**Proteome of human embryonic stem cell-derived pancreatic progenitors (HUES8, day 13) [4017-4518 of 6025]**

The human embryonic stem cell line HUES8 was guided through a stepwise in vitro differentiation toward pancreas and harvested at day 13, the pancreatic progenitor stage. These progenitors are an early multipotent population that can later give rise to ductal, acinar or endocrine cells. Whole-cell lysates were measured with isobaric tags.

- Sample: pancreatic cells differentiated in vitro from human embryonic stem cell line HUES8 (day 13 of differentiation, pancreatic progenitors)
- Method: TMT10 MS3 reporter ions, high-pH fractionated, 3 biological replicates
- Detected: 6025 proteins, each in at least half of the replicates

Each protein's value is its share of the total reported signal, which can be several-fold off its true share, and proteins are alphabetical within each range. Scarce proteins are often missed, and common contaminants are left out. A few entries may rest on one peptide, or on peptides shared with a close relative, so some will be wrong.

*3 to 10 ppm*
gene,accession,protein_name
ACOT11,Q8WXI4,Acyl-coenzyme A thioesterase 11
ACSF3,Q4G176,"Malonate--CoA ligase ACSF3, mitochondrial"
ADAM17,P78536,Disintegrin and metalloproteinase domain-containing protein 17
ADCK4,ADCK4,
AGPAT1,Q99943,1-acyl-sn-glycerol-3-phosphate acyltransferase alpha
AGPAT5,Q9NUQ2,1-acyl-sn-glycerol-3-phosphate acyltransferase epsilon
AKAP1,Q92667,"A-kinase anchor protein 1, mitochondrial"
AKT1S1,Q96B36,Proline-rich AKT1 substrate 1
ALCAM,Q13740,CD166 antigen
ANAPC4,Q9UJX5,Anaphase-promoting complex subunit 4
ANKZF1,Q9H8Y5,tRNA endonuclease ANKZF1
AP1S2,P56377,AP-1 complex subunit sigma-2
APOOL,Q6UXV4,MICOS complex subunit MIC27
APTX,Q7Z2E3,Aprataxin
ARHGEF12,Q9NZN5,Rho guanine nucleotide exchange factor 12
ARID4B,Q4LE39,AT-rich interactive domain-containing protein 4B
ARL14EP,Q8N8R7,ARL14 effector protein
AS3MT,Q9HBK9,Arsenite methyltransferase
ATF2,P15336,Cyclic AMP-dependent transcription factor ATF-2
ATG5,Q9H1Y0,Autophagy protein 5
ATM,Q13315,Serine-protein kinase ATM
ATPAF1,Q5TC12,ATP synthase mitochondrial F1 complex assembly factor 1
ATPAF2,Q8N5M1,ATP synthase mitochondrial F1 complex assembly factor 2
AVEN,Q9NQS1,Cell death regulator Aven
AVL9,Q8NBF6,Late secretory pathway protein AVL9 homolog
B3GAT3,O94766,Galactosylgalactosylxylosylprotein 3-beta-glucuronosyltransferase 3
B4GALT1,P15291,"Beta-1,4-galactosyltransferase 1"
B4GALT4,O60513,"Beta-1,4-galactosyltransferase 4"
BCL9,O00512,B-cell CLL/lymphoma 9 protein
BEND3,Q5T5X7,BEN domain-containing protein 3
BIRC2,Q13490,Baculoviral IAP repeat-containing protein 2
BLOC1S5,Q8TDH9,Biogenesis of lysosome-related organelles complex 1 subunit 5
BOLA1,Q9Y3E2,BolA-like protein 1
BRAP,Q7Z569,BRCA1-associated protein
BRAT1,Q6PJG6,Integrator complex assembly factor BRAT1
BRD1,O95696,Bromodomain-containing protein 1
BRD9,Q9H8M2,Bromodomain-containing protein 9
BRMS1L,Q5PSV4,Breast cancer metastasis-suppressor 1-like protein
BTD,P43251,Biotinidase
BUB1,O43683,Mitotic checkpoint serine/threonine-protein kinase BUB1
C10orf32,C10orf32,
C12orf45,C12orf45,
C17orf59,C17orf59,
C18orf32,Q8TCD1,UPF0729 protein C18orf32
C1orf122,Q6ZSJ8,Uncharacterized protein C1orf122
C20orf27,C20orf27,
C2CD5,Q86YS7,C2 domain-containing protein 5
C5orf22,Q49AR2,UPF0489 protein C5orf22
CACTIN,Q8WUQ7,Splicing factor Cactin
CADPS,Q9ULU8,Calcium-dependent secretion activator 1
CAMKK2,Q96RR4,Calcium/calmodulin-dependent protein kinase kinase 2
CBR3,O75828,Carbonyl reductase [NADPH] 3
CBR4,Q8N4T8,3-oxoacyl-[acyl-carrier-protein] reductase
CCDC23,CCDC23,
CCDC51,Q96ER9,Mitochondrial potassium channel
CCDC91,Q7Z6B0,Coiled-coil domain-containing protein 91
CCND1,P24385,G1/S-specific cyclin-D1
CCNT1,O60563,Cyclin-T1
CD3EAP,CD3EAP,
CDC123,O75794,Translation initiation factor eIF2 assembly protein
CDC37L1,Q7L3B6,Hsp90 co-chaperone Cdc37-like 1
CDC42EP4,Q9H3Q1,Cdc42 effector protein 4
CDH17,Q12864,Cadherin-17
CDH5,P33151,Cadherin-5
CDK7,P50613,Cyclin-dependent kinase 7
CEP41,Q9BYV8,Centrosomal protein of 41 kDa
CER1,O95813,Cerberus
CERS2,Q96G23,Ceramide synthase 2
CETN3,O15182,Centrin-3
CFAP36,Q96G28,Cilia- and flagella-associated protein 36
CHCHD2,Q9Y6H1,Coiled-coil-helix-coiled-coil-helix domain-containing protein 2
CHCHD4,Q8N4Q1,Mitochondrial intermembrane space import and assembly protein 40
CHD2,O14647,Chromodomain-helicase-DNA-binding protein 2
CHD3,Q12873,Chromodomain-helicase-DNA-binding protein 3
CHKB,Q9Y259,Choline/ethanolamine kinase
CHN1,P15882,N-chimaerin
CHRAC1,Q9NRG0,Chromatin accessibility complex protein 1
CHURC1-FNTB,CHURC1-FNTB,
CLCN5,P51795,H(+)/Cl(-) exchange transporter 5
CLEC16A,Q2KHT3,Protein CLEC16A
CLP1,Q92989,Polyribonucleotide 5'-hydroxyl-kinase Clp1
CMC1,Q7Z7K0,COX assembly mitochondrial protein homolog
CMTM4,Q8IZR5,CKLF-like MARVEL transmembrane domain-containing protein 4
CNOT6,Q9ULM6,CCR4-NOT transcription complex subunit 6
CNPY4,Q8N129,Protein canopy homolog 4
COL6A2,P12110,Collagen alpha-2(VI) chain
COMMD10,Q9Y6G5,COMM domain-containing protein 10
COMMD6,Q7Z4G1,COMM domain-containing protein 6
COMMD7,Q86VX2,COMM domain-containing protein 7
COMMD8,Q9NX08,COMM domain-containing protein 8
COX6A1,P12074,"Cytochrome c oxidase subunit 6A1, mitochondrial"
COX7A2L,O14548,"Cytochrome c oxidase subunit 7A2-like, mitochondrial"
CRLF3,Q8IUI8,Cytokine receptor-like factor 3
CUL7,Q14999,Cullin-7
CWF19L2,Q2TBE0,CWF19-like protein 2
CYP2S1,Q96SQ9,Cytochrome P450 2S1
CYTH2,Q99418,Cytohesin-2
DAB2,P98082,Disabled homolog 2
DAXX,Q9UER7,Death domain-associated protein 6
DCLK1,O15075,Serine/threonine-protein kinase DCLK1
DCP2,Q8IU60,m7GpppN-mRNA hydrolase
DDX10,Q13206,Probable ATP-dependent RNA helicase DDX10
DDX24,Q9GZR7,ATP-dependent RNA helicase DDX24
DGCR14,DGCR14,
DHPS,P49366,Deoxyhypusine synthase
DHX40,Q8IX18,Probable ATP-dependent RNA helicase DHX40
DIAPH2,O60879,Protein diaphanous homolog 2
DLG3,Q92796,Disks large homolog 3
DLGAP5,Q15398,Disks large-associated protein 5
DNAJB4,Q9UDY4,DnaJ homolog subfamily B member 4
DNAJC5,Q9H3Z4,DnaJ homolog subfamily C member 5
DNTTIP1,Q9H147,Deoxynucleotidyltransferase terminal-interacting protein 1
DOCK9,Q9BZ29,Dedicator of cytokinesis protein 9
DPM3,Q9P2X0,Dolichol-phosphate mannosyltransferase subunit 3
DSCC1,Q9BVC3,Sister chromatid cohesion protein DCC1
DSG3,P32926,Desmoglein-3
DYRK1A,Q13627,Dual specificity tyrosine-phosphorylation-regulated kinase 1A
EDEM2,Q9BV94,ER degradation-enhancing alpha-mannosidase-like protein 2
EDEM3,Q9BZQ6,ER degradation-enhancing alpha-mannosidase-like protein 3
EEF1A2,Q05639,Elongation factor 1-alpha 2
EGFR,P00533,Epidermal growth factor receptor
EI24,O14681,Etoposide-induced protein 2.4 homolog
EIF1AD,Q8N9N8,Probable RNA-binding protein EIF1AD
EIF2D,P41214,Eukaryotic translation initiation factor 2D
EIF4E2,O60573,Eukaryotic translation initiation factor 4E type 2
EMC4,Q5J8M3,ER membrane protein complex subunit 4
EML1,O00423,Echinoderm microtubule-associated protein-like 1
ERBB2IP,ERBB2IP,
ERGIC2,Q96RQ1,Endoplasmic reticulum-Golgi intermediate compartment protein 2
ERMP1,Q7Z2K6,Endoplasmic reticulum metallopeptidase 1
EYA3,Q99504,Protein phosphatase EYA3
F8A1,P23610,40-kDa huntingtin-associated protein
FADS1,O60427,Acyl-CoA (8-3)-desaturase
FAM162A,Q96A26,Protein FAM162A
FAM45A,FAM45A,
FAM83H,Q6ZRV2,Protein FAM83H
FANCD2,Q9BXW9,Fanconi anemia group D2 protein
FAR1,Q8WVX9,Fatty acyl-CoA reductase 1
FARP2,O94887,"FERM, ARHGEF and pleckstrin domain-containing protein 2"
FASTKD5,Q7L8L6,"FAST kinase domain-containing protein 5, mitochondrial"
FBN2,P35556,Fibrillin-2
FGFR1OP,FGFR1OP,
FOXA1,P55317,Hepatocyte nuclear factor 3-alpha
FOXK2,Q01167,Forkhead box protein K2
FSD1,Q9BTV5,Fibronectin type III and SPRY domain-containing protein 1
FUK,FUK,
FUT11,Q495W5,GDP-fucose protein O-fucosyltransferase 4
FYCO1,Q9BQS8,FYVE and coiled-coil domain-containing protein 1
GALNT3,Q14435,Polypeptide N-acetylgalactosaminyltransferase 3
GATSL2,GATSL2,
GCFC2,P16383,Intron Large complex component GCFC2
GDA,Q9Y2T3,Guanine deaminase
GDAP1,Q8TB36,Ganglioside-induced differentiation-associated protein 1
GDPD1,Q8N9F7,Lysophospholipase D GDPD1
GEMIN2,O14893,Gem-associated protein 2
GEMIN8,Q9NWZ8,Gem-associated protein 8
GFM2,Q969S9,"Ribosome-releasing factor 2, mitochondrial"
GLT8D1,Q68CQ7,Glycosyltransferase 8 domain-containing protein 1
GNB4,Q9HAV0,Guanine nucleotide-binding protein subunit beta-4
GON7,Q9BXV9,EKC/KEOPS complex subunit GON7
GPAM,Q9HCL2,"Glycerol-3-phosphate acyltransferase 1, mitochondrial"
GPATCH4,Q5T3I0,G patch domain-containing protein 4
GPD1L,Q8N335,Glycerol-3-phosphate dehydrogenase 1-like protein
GPN1,Q9HCN4,GPN-loop GTPase 1
GRB10,Q13322,Growth factor receptor-bound protein 10
GTPBP10,A4D1E9,GTP-binding protein 10
GULP1,Q9UBP9,PTB domain-containing engulfment adapter protein 1
HABP4,Q5JVS0,Intracellular hyaluronan-binding protein 4
HACD2,Q6Y1H2,Very-long-chain (3R)-3-hydroxyacyl-CoA dehydratase 2
HAX1,O00165,HCLS1-associated protein X-1
HEPH,Q9BQS7,Hephaestin
HERC2,O95714,E3 ubiquitin-protein ligase HERC2
HINT3,Q9NQE9,Adenosine 5'-monophosphoramidase HINT3
HLA-DQB1,P01920,"HLA class II histocompatibility antigen, DQ beta 1 chain"
HPCAL1,P37235,Hippocalcin-like protein 1
HS2ST1,Q7LGA3,Heparan sulfate 2-O-sulfotransferase 1
HSD17B8,Q92506,(3R)-3-hydroxyacyl-CoA dehydrogenase
HSF1,Q00613,Heat shock factor protein 1
HTATIP2,Q9BUP3,Protein HTATIP2
HUS1,O60921,Checkpoint protein HUS1
IMPA2,O14732,Inositol monophosphatase 2
IMPACT,Q9P2X3,Protein IMPACT
INA,Q16352,Alpha-internexin
ING1,Q9UK53,Inhibitor of growth protein 1
ING4,Q9UNL4,Inhibitor of growth protein 4
INPP1,P49441,Inositol polyphosphate 1-phosphatase
INPP5K,Q9BT40,Inositol polyphosphate 5-phosphatase K
INTS12,Q96CB8,Integrator complex subunit 12
INTS2,Q9H0H0,Integrator complex subunit 2
INTS4,Q96HW7,Integrator complex subunit 4
INTS7,Q9NVH2,Integrator complex subunit 7
IQGAP3,Q86VI3,Ras GTPase-activating-like protein IQGAP3
ISCA1,Q9BUE6,"Iron-sulfur cluster assembly 1 homolog, mitochondrial"
ITFG3,ITFG3,
JAGN1,Q8N5M9,Protein jagunal homolog 1
JMJD6,Q6NYC1,Bifunctional arginine demethylase and lysyl-hydroxylase JMJD6
JUND,P17535,Transcription factor JunD
KATNA1,O75449,Katanin p60 ATPase-containing subunit A1
KCTD12,Q96CX2,BTB/POZ domain-containing protein KCTD12
KDM3A,Q9Y4C1,Lysine-specific demethylase 3A
KHNYN,O15037,Protein KHNYN
KIAA1143,Q96AT1,Uncharacterized protein KIAA1143
KIDINS220,Q9ULH0,Kinase D-interacting substrate of 220 kDa
KIF13A,Q9H1H9,Kinesin-like protein KIF13A
KIF1C,O43896,Kinesin-like protein KIF1C
KMT2D,O14686,Histone-lysine N-methyltransferase 2D
KNTC1,P50748,Kinetochore-associated protein 1
KRT20,P35900,"Keratin, type I cytoskeletal 20"
L1CAM,P32004,Neural cell adhesion molecule L1
LBH,Q53QV2,Protein LBH
LIMD1,Q9UGP4,LIM domain-containing protein 1
LRRC57,Q8N9N7,Leucine-rich repeat-containing protein 57
LYRM2,Q9NU23,LYR motif-containing protein 2
LYRM4,Q9HD34,LYR motif-containing protein 4
LYRM7,Q5U5X0,Complex III assembly factor LYRM7
MACROD1,Q9BQ69,ADP-ribose glycohydrolase MACROD1
MAEA,Q7L5Y9,E3 ubiquitin-protein transferase MAEA
MAN1A2,O60476,"Mannosyl-oligosaccharide 1,2-alpha-mannosidase IB"
MAN1B1,Q9UKM7,"Endoplasmic reticulum mannosyl-oligosaccharide 1,2-alpha-mannosidase"
MAP4K3,Q8IVH8,Mitogen-activated protein kinase kinase kinase kinase 3
MAPK7,Q13164,Mitogen-activated protein kinase 7
MARK3,P27448,MAP/microtubule affinity-regulating kinase 3
MAX,P61244,Protein max
MAZ,P56270,Myc-associated zinc finger protein
MB21D2,Q8IYB1,Nucleotidyltransferase MB21D2
MED14,O60244,Mediator of RNA polymerase II transcription subunit 14
MED16,Q9Y2X0,Mediator of RNA polymerase II transcription subunit 16
MED23,Q9ULK4,Mediator of RNA polymerase II transcription subunit 23
MED27,Q6P2C8,Mediator of RNA polymerase II transcription subunit 27
MED28,Q9H204,Mediator of RNA polymerase II transcription subunit 28
METTL1,Q9UBP6,tRNA (guanine-N(7)-)-methyltransferase
METTL2B,Q6P1Q9,tRNA N(3)-cytidine methyltransferase METTL2B
MGMT,P16455,Methylated-DNA--protein-cysteine methyltransferase
MID1,O15344,E3 ubiquitin-protein ligase Midline-1
MKRN2,Q9H000,E3 ubiquitin-protein ligase makorin-2
MORC3,Q14149,MORC family CW-type zinc finger protein 3
MPHOSPH8,Q99549,M-phase phosphoprotein 8
MROH1,Q8NDA8,Maestro heat-like repeat-containing protein family member 1
MRPL18,Q9H0U6,Large ribosomal subunit protein uL18m
MRPL20,Q9BYC9,Large ribosomal subunit protein bL20m
MRPL21,Q7Z2W9,Large ribosomal subunit protein bL21m
MRPL22,Q9NWU5,Large ribosomal subunit protein uL22m
MRPL34,Q9BQ48,Large ribosomal subunit protein bL34m
MRPS15,P82914,Small ribosomal subunit protein uS15m
MRPS18B,Q9Y676,Small ribosomal subunit protein mS40
MRPS21,P82921,Small ribosomal subunit protein bS21m
MRPS25,P82663,Small ribosomal subunit protein mS25
MRPS33,Q9Y291,Small ribosomal subunit protein mS33
MRRF,Q96E11,"Ribosome-recycling factor, mitochondrial"
MT-ATP6,P00846,ATP synthase F(0) complex subunit a
MT1E,P04732,Metallothionein-1E
MTCL1,Q9Y4B5,Microtubule cross-linking factor 1
MTFR1L,Q9H019,Mitochondrial fission regulator 1-like
MTG1,Q9BT17,Mitochondrial ribosome-associated GTPase 1
MTMR1,Q13613,Phosphatidylinositol-3-phosphate phosphatase MTMR1
MTX3,Q5HYI7,Metaxin-3
MYCBP2,O75592,E3 ubiquitin-protein ligase MYCBP2
MYO5C,Q9NQX4,Unconventional myosin-Vc
NAA40,Q86UY6,N-alpha-acetyltransferase 40
NABP2,Q9BQ15,SOSS complex subunit B1
NADK2,Q4G0N4,"NAD kinase 2, mitochondrial"
NARS2,Q96I59,Asparaginyl-tRNA synthetase
NAT14,Q8WUY8,Probable N-acetyltransferase 14
NCKIPSD,Q9NZQ3,NCK-interacting protein with SH3 domain
NCOR2,Q9Y618,Nuclear receptor corepressor 2
NDUFAF7,Q7L592,"Protein arginine methyltransferase NDUFAF7, mitochondrial"
NEBL,O76041,Nebulette
NECAP1,Q8NC96,Adaptin ear-binding coat-associated protein 1
NEXN,Q0ZGT2,Nexilin
NF1,P21359,Neurofibromin
NFS1,Q9Y697,Cysteine desulfurase
NFXL1,Q6ZNB6,NF-X1-type zinc finger protein NFXL1
NHEJ1,Q9H9Q4,Non-homologous end-joining factor 1
NKIRAS2,Q9NYR9,NF-kappa-B inhibitor-interacting Ras-like protein 2
NOL4L,Q96MY1,Nucleolar protein 4-like
NOVA1,P51513,RNA-binding protein Nova-1
NT5C3A,Q9H0P0,Cytosolic 5'-nucleotidase 3A
NUB1,Q9Y5A7,NEDD8 ultimate buster 1
NUF2,Q9BZD4,Kinetochore protein Nuf2
NUPL2,NUPL2,
NUSAP1,Q9BXS6,Nucleolar and spindle-associated protein 1
ODR4,Q5SWX8,Protein odr-4 homolog
OTUD6B,Q8N6M0,Deubiquitinase OTUD6B
PAIP2B,Q9ULR5,Polyadenylate-binding protein-interacting protein 2B
PARS2,Q7L3T8,"Probable proline--tRNA ligase, mitochondrial"
PATZ1,Q9HBE1,"POZ-, AT hook-, and zinc finger-containing protein 1"
PAXIP1,Q6ZW49,PAX-interacting protein 1
PCIF1,Q9H4Z3,mRNA (2'-O-methyladenosine-N(6)-)-methyltransferase
PDCL,Q13371,Phosducin-like protein
PDE4DIP,Q5VU43,Myomegalin
PET112,PET112,
PFKFB3,Q16875,"6-phosphofructo-2-kinase/fructose-2,6-bisphosphatase 3"
PHACTR4,Q8IZ21,Phosphatase and actin regulator 4
PHF10,Q8WUB8,PHD finger protein 10
PHKA2,P46019,"Phosphorylase b kinase regulatory subunit alpha, liver isoform"
PI4K2A,Q9BTU6,Phosphatidylinositol 4-kinase type 2-alpha
PIP4K2A,P48426,Phosphatidylinositol 5-phosphate 4-kinase type-2 alpha
PIR,O00625,Pirin
PKD2,Q13563,Polycystin-2
PKP4,Q99569,Plakophilin-4
PLA2G12A,Q9BZM1,Group XIIA secretory phospholipase A2
PLIN2,Q99541,Perilipin-2
PLK1,P53350,Serine/threonine-protein kinase PLK1
PLXNA1,Q9UIW2,Plexin-A1
PM20D2,Q8IYS1,Xaa-Arg dipeptidase
PMS1,P54277,PMS1 protein homolog 1
POLE4,Q9NR33,DNA polymerase epsilon subunit 4
POLR1B,Q9H9Y6,DNA-directed RNA polymerase I subunit RPA2
POLR1E,Q9GZS1,DNA-directed RNA polymerase I subunit RPA49
POLR2J1,POLR2J1,
POLR3D,P05423,DNA-directed RNA polymerase III subunit RPC4
POMP,Q9Y244,Proteasome maturation protein
POP1,Q99575,Ribonucleases P/MRP protein subunit POP1
PPDPF,Q9H3Y8,Pancreatic progenitor cell differentiation and proliferation factor
PPP1R11,O60927,E3 ubiquitin-protein ligase PPP1R11
PPP1R12C,Q9BZL4,Protein phosphatase 1 regulatory subunit 12C
PPP2R2D,Q66LE6,Serine/threonine-protein phosphatase 2A 55 kDa regulatory subunit B delta isoform
PPP6R1,Q9UPN7,Serine/threonine-protein phosphatase 6 regulatory subunit 1
PPP6R2,O75170,Serine/threonine-protein phosphatase 6 regulatory subunit 2
PRKAB1,Q9Y478,5'-AMP-activated protein kinase subunit beta-1
PRKAB2,O43741,5'-AMP-activated protein kinase subunit beta-2
PRR36,Q9H6K5,Proline-rich protein 36
PRSS8,Q16651,Prostasin
PSMG4,Q5JS54,Proteasome assembly chaperone 4
PTPN13,Q12923,Tyrosine-protein phosphatase non-receptor type 13
PTPN9,P43378,Tyrosine-protein phosphatase non-receptor type 9
PTTG1IP,P53801,Pituitary tumor-transforming gene 1 protein-interacting protein
PUS3,Q9BZE2,tRNA pseudouridine(38/39) synthase
QSOX2,Q6ZRP7,Sulfhydryl oxidase 2
RAB2B,Q8WUD1,Ras-related protein Rab-2B
RAB6B,Q9NRW1,Ras-related protein Rab-6B
RABAC1,Q9UI14,Prenylated Rab acceptor protein 1
RABL2B,Q9UNT1,Rab-like protein 2B
RACGAP1,Q9H0H5,Rac GTPase-activating protein 1
RAF1,P04049,RAF proto-oncogene serine/threonine-protein kinase
RALBP1,Q15311,RalA-binding protein 1
RANBP6,O60518,Ran-binding protein 6
RAP2C,Q9Y3L5,Ras-related protein Rap-2c
RARS2,Q5T160,"Probable arginine--tRNA ligase, mitochondrial"
RBM19,Q9Y4C8,Probable RNA-binding protein 19
RBM28,Q9NW13,RNA-binding protein 28
RBM34,P42696,RNA-binding protein 34
RBM45,Q8IUH3,RNA-binding protein 45
RBPMS2,Q6ZRY4,RNA-binding protein with multiple splicing 2
RCOR3,Q9P2K3,REST corepressor 3
REEP4,Q9H6H4,Receptor expression-enhancing protein 4
REXO4,Q9GZR2,RNA exonuclease 4
RGPD3,A6NKT7,RanBP2-like and GRIP domain-containing protein 3
RHOB,P62745,Rho-related GTP-binding protein RhoB
RING1,Q06587,E3 ubiquitin-protein ligase RING1
RINT1,Q6NUQ1,RAD50-interacting protein 1
RIPK2,O43353,Receptor-interacting serine/threonine-protein kinase 2
RNF181,Q9P0P0,E3 ubiquitin-protein ligase RNF181
RP2,O75695,Protein XRP2
RPAP1,Q9BWH6,RNA polymerase II-associated protein 1
RPF2,Q9H7B2,Ribosome production factor 2 homolog
RPP40,O75818,Ribonuclease P protein subunit p40
RPTOR,Q8N122,Regulatory-associated protein of mTOR
RRM2B,Q7LG56,Ribonucleoside-diphosphate reductase subunit M2 B
RRP8,O43159,Ribosomal RNA-processing protein 8
RWDD1,Q9H446,RWD domain-containing protein 1
RWDD4,Q6NW29,RWD domain-containing protein 4
SALL2,Q9Y467,Sal-like protein 2
SCAMP4,Q969E2,Secretory carrier-associated membrane protein 4
SCFD2,Q8WU76,Sec1 family domain-containing protein 2
SCO1,O75880,"Protein SCO1 homolog, mitochondrial"
SDE2,Q6IQ49,Splicing regulator SDE2
SEPHS2,Q99611,"Selenide, water dikinase 2"
SETD1A,O15047,Histone-lysine N-methyltransferase SETD1A
SETD7,Q8WTS6,Histone-lysine N-methyltransferase SETD7
SETMAR,Q53H47,Histone-lysine N-methyltransferase SETMAR
SFT2D3,Q587I9,Vesicle transport protein SFT2C
SGK223,SGK223,
SH3BP4,Q9P0V3,SH3 domain-binding protein 4
SH3KBP1,Q96B97,SH3 domain-containing kinase-binding protein 1
SIN3B,O75182,Paired amphipathic helix protein Sin3b
SIPA1L1,O43166,Signal-induced proliferation-associated 1-like protein 1
SLC12A4,Q9UP95,Solute carrier family 12 member 4
SLC27A4,Q6P1M0,Long-chain fatty acid transport protein 4
SLC30A1,Q9Y6M5,Proton-coupled zinc antiporter SLC30A1
SLC39A14,Q15043,Metal cation symporter ZIP14
SLC9A3R2,SLC9A3R2,
SLIT2,O94813,Slit homolog 2 protein
SLMAP,Q14BN4,Sarcolemmal membrane-associated protein
SMAD3,P84022,Mothers against decapentaplegic homolog 3
SMPDL3B,Q92485,Acid sphingomyelinase-like phosphodiesterase 3b
SNIP1,Q8TAD8,Smad nuclear-interacting protein 1
SOAT1,P35610,Sterol O-acyltransferase 1
SOWAHC,Q53LP3,Ankyrin repeat domain-containing protein SOWAHC
SPAST,Q9UBP0,Spastin
SPC25,Q9HBM1,Kinetochore protein Spc25
SPRYD4,Q8WW59,SPRY domain-containing protein 4
SQLE,Q14534,Squalene monooxygenase
SQSTM1,Q13501,Sequestosome-1
SRCAP,Q6ZRS2,Helicase SRCAP
SRGAP2,O75044,SLIT-ROBO Rho GTPase-activating protein 2
SSNA1,O43805,Microtubule nucleation factor SSNA1
SSSCA1,SSSCA1,
STAG1,Q8WVM7,Cohesin subunit SA-1
STAT5B,P51692,Signal transducer and activator of transcription 5B
STIM1,Q13586,Stromal interaction molecule 1
STON2,Q8WXE9,Stonin-2
STX16-NPEPL1,STX16-NPEPL1,
SUMF1,Q8NBK3,Formylglycine-generating enzyme
SUZ12,Q15022,Polycomb protein SUZ12
SYNJ2,O15056,Synaptojanin-2
SYNRG,Q9UMZ2,Synergin gamma
TAF10,Q12962,Transcription initiation factor TFIID subunit 10
TAF5,Q15542,Transcription initiation factor TFIID subunit 5
TANK,Q92844,TRAF family member-associated NF-kappa-B activator
TARS2,Q9BW92,"Threonine--tRNA ligase, mitochondrial"
TBCEL,Q5QJ74,Tubulin-specific chaperone cofactor E-like protein
TBP,P20226,TATA-box-binding protein
TCEA2,Q15560,Transcription elongation factor A protein 2
TCF7L2,Q9NQB0,Transcription factor 7-like 2
TDRP,Q86YL5,Testis development-related protein
TERF2,Q15554,Telomeric repeat-binding factor 2
THADA,Q6YHU6,tRNA (32-2'-O)-methyltransferase regulator THADA
TIMM10B,Q9Y5J6,Mitochondrial import inner membrane translocase subunit Tim10 B
TMCO1,Q9UM00,Calcium load-activated calcium channel
TMED8,Q6PL24,Protein TMED8
TMEM181,Q9P2C4,Transmembrane protein 181
TMEM205,Q6UW68,Transmembrane protein 205
TMEM214,Q6NUQ4,Transmembrane protein 214
TMEM30A,Q9NV96,Cell cycle control protein 50A
TMEM9,Q9P0T7,Proton-transporting V-type ATPase complex assembly regulator TMEM9
TNFRSF12A,Q9NP84,Tumor necrosis factor receptor superfamily member 12A
TNRC6B,Q9UPQ9,Trinucleotide repeat-containing gene 6B protein
TOE1,Q96GM8,Target of EGR1 protein 1
TOM1L2,Q6ZVM7,TOM1-like protein 2
TOR1AIP2,TOR1AIP2,
TRADD,Q15628,Tumor necrosis factor receptor type 1-associated DEATH domain protein
TRAF4,Q9BUZ4,TNF receptor-associated factor 4
TRAPPC1,Q9Y5R8,Trafficking protein particle complex subunit 1
TRAPPC2L,Q9UL33,Trafficking protein particle complex subunit 2-like protein
TRIM21,P19474,E3 ubiquitin-protein ligase TRIM21
TRIM23,P36406,E3 ubiquitin-protein ligase TRIM23
TRIM26,Q12899,Tripartite motif-containing protein 26
TRIM27,P14373,Zinc finger protein RFP
TRIM5,Q9C035,Tripartite motif-containing protein 5
TRIM56,Q9BRZ2,E3 ubiquitin-protein ligase TRIM56
TRIO,O75962,Triple functional domain protein
TRMT1,Q9NXH9,tRNA (guanine(26)-N(2))-dimethyltransferase
TRMT5,Q32P41,tRNA (guanine(37)-N(1))-methyltransferase
TRMT61A,Q96FX7,tRNA (adenine(58)-N(1))-methyltransferase catalytic subunit TRMT61A
TRNAU1AP,Q9NX07,tRNA selenocysteine 1-associated protein 1
TRUB1,Q8WWH5,Pseudouridylate synthase TRUB1
TSPAN13,O95857,Tetraspanin-13
TTC19,Q6DKK2,"Tetratricopeptide repeat protein 19, mitochondrial"
TTC5,Q8N0Z6,Tetratricopeptide repeat protein 5
TTI1,O43156,TELO2-interacting protein 1 homolog
TTI2,Q6NXR4,TELO2-interacting protein 2
TTK,P33981,Dual specificity protein kinase TTK
TTYH1,Q9H313,Protein tweety homolog 1
TUBAL3,A6NHL2,Tubulin alpha chain-like 3
TUFT1,Q9NNX1,Tuftelin
UBE2E1,P51965,Ubiquitin-conjugating enzyme E2 E1
UBE2L6,O14933,Ubiquitin/ISG15-conjugating enzyme E2 L6
UBE2S,Q16763,Ubiquitin-conjugating enzyme E2 S
UBE2T,Q9NPD8,Ubiquitin-conjugating enzyme E2 T
UFSP2,Q9NUQ7,Ufm1-specific protease 2
UNC119,Q13432,Protein unc-119 homolog A
UNK,Q9C0B0,RING finger protein unkempt homolog
UQCC2,Q9BRT2,Ubiquinol-cytochrome c reductase complex assembly factor 2
URI1,O94763,Unconventional prefoldin RPB5 interactor 1
USF1,P22415,Upstream stimulatory factor 1
UXS1,Q8NBZ7,UDP-glucuronic acid decarboxylase 1
VAT1L,Q9HCJ6,Synaptic vesicle membrane protein VAT-1 homolog-like
VPS13A,Q96RL7,Intermembrane lipid transfer protein VPS13A
VPS39,Q96JC1,Vam6/Vps39-like protein
VSNL1,P62760,Visinin-like protein 1
VWA8,A3KMH1,von Willebrand factor A domain-containing protein 8
WAC,Q9BTA9,WW domain-containing adapter protein with coiled-coil
WASHC3,Q9Y3C0,WASH complex subunit 3
WBSCR16,WBSCR16,
WDFY3,Q8IZQ1,WD repeat and FYVE domain-containing protein 3
WDR41,Q9HAD4,WD repeat-containing protein 41
WDR54,Q9H977,WD repeat-containing protein 54
WDR74,Q6RFH5,WD repeat-containing protein 74
WDR87,Q6ZQQ6,WD repeat-containing protein 87
WDR91,A4D1P6,WD repeat-containing protein 91
WIPF2,Q8TF74,WAS/WASL-interacting protein family member 2
WRAP73,Q9P2S5,WD repeat-containing protein WRAP73
WWTR1,Q9GZV5,WW domain-containing transcription regulator protein 1
XRN1,Q8IZH2,5'-3' exoribonuclease 1
YBX3,P16989,Y-box-binding protein 3
YEATS4,O95619,YEATS domain-containing protein 4
YME1L1,Q96TA2,ATP-dependent zinc metalloprotease YME1L1
YPEL5,P62699,Protein yippee-like 5
YTHDC2,Q9H6S0,3'-5' RNA helicase YTHDC2
ZC3HAV1L,Q96H79,Zinc finger CCCH-type antiviral protein 1-like
ZCCHC17,Q9NP64,Zinc finger CCHC domain-containing protein 17
ZDHHC13,Q8IUH4,Palmitoyltransferase ZDHHC13
ZFAND6,Q6FIF0,AN1-type zinc finger protein 6
ZFP36L2,P47974,mRNA decay activator protein ZFP36L2
ZNF280C,Q8ND82,Zinc finger protein 280C
ZNF281,Q9Y2X9,Zinc finger protein 281
ZNF346,Q9UL40,Zinc finger protein 346
ZNF451,Q9Y4E5,E3 SUMO-protein ligase ZNF451
ZNF609,O15014,Zinc finger protein 609
ZNF787,Q6DD87,Zinc finger protein 787
ZWILCH,Q9H900,Protein zwilch homolog